**Mus musculus Ttc39a Tetratricopeptide repeat protein 39A [A2ACP1]**

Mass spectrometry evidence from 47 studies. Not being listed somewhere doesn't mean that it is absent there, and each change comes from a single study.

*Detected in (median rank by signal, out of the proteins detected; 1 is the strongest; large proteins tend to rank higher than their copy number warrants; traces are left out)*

• Paneth cells (Mus musculus with Salmonella enterica); #1000 of 4600 (1 study)
• Paneth cells; #1100 of 4600 (1 study)
• gastric epithelial cells; #1400 of 4400 (1 study)
• lens fiber cells; #1200 of 2300 (1 study)
• intestinal crypts; #1600 of 4100 (1 study)
• colon epithelial cells; #1900 of 5800 (4 studies, 1500 to 2500)
• distal colon; #2100 of 6000 (1 study)
• late 1-cell embryo; #2000 of 5200 (2 studies, 1600 to 2400)
• proximal colon; #2200 of 5900 (1 study)
• pancreas; #2600 of 7400 (2 studies, 1900 to 3300)
• late 2-cell embryo; #2200 of 5200 (2 studies, 1600 to 2800)
• MII oocytes; #2300 of 5200 (2 studies, 1700 to 2800)
• colon epithelium (Mus musculus with Citrobacter rodentium); #2600 of 6300 (1 study)
• large intestine; #2800 of 7300 (1 study)
• intestinal epithelial cells; #2900 of 7300 (1 study)
• pancreatic islets; #3100 of 8400 (3 studies, 2900 to 3900)
• colon; #2200 of 3900 (9 studies, middle half 1800 to 2300)
• alveolar type 2 cells; #2200 of 3700 (1 study)
• sublingual gland; #2300 of 3900 (1 study)
• colon (Mus musculus with Citrobacter rodentium); #2700 of 4700 (1 study)
• stomach; #3400 of 7400 (2 studies, 3300 to 3600)
• MH22a cells; #3200 of 6300 (1 study)
• MutuDC cells; #3300 of 6400 (1 study)
• submandibular gland; #2500 of 3600 (1 study)
• embryonic stem cells; #3800 of 7200 (1 study)
• pancreatic epithelial cells; #3700 of 5400 (1 study)
• thalamus; #4700 of 8800 (1 study)
• thymus; #4800 of 8000 (1 study)
• striatum; #4800 of 7800 (1 study)
• intestine; #5200 of 8000 (1 study)
• BV-2 cells; #5400 of 8100 (1 study)

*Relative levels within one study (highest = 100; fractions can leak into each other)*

• large intestine 100, stomach 80, lung 33

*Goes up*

• DSS colitis day 80 vs healthy — decellularized extracellular matrix of colon from mice — 7.4x (n=5)
• GLP-1RA vs vehicle — hypothalamus of male diet-induced obese C57BL/6J mice — 1.7x (n=5)
• hepatocyte Tsc1 knockout vs wild type — livers of adult female mice after 24 h fasting — 2x (n=4)
• hepatocyte Tsc1 knockout with RagA GTP vs wild type — livers of adult female mice after 24 h fasting — 2.6x (n=4)
• hepatocyte-specific Atg7 knockout vs control — cytoplasmic fraction of livers from 3-month-old C57BL/6 mice — 3.8x
• hepatocyte Atg7 knockout with p62 S351A vs control — cytoplasmic fraction of livers from 3-month-old C57BL/6 mice — 4.1x
• high-fat diet vs normal chow diet — liver of mice — 4.2x (n=8)
• 14-week-old vs 4-week-old females — sciatic nerve of C57BL/6J mice — 2.2x (n=3)

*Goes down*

• Slc6a6 (TauT) knockout vs wild type — Lin-negative leukemia stem cells sorted from spleens of leukemic mice — 1.8x (n=5)
• treadmill exercise training vs sedentary, both on a high-fat diet — liver of mice — 2.6x (n=8)